orf19.11463 Putative RNA helicase, Candida albicans [A0A1D8PP41]

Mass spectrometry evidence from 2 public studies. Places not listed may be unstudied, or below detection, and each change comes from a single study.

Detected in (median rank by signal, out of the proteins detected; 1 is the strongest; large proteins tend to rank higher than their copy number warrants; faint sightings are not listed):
cultured cells: no. 2200 of 3300 (1 study)
bone marrow-derived macrophages (Mus musculus with Candida albicans): no. 5600 of 9300 (1 study)

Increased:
Candida albicans SC5314 cells | Lee medium vs YNB minimal medium | 4.1-fold (n=4)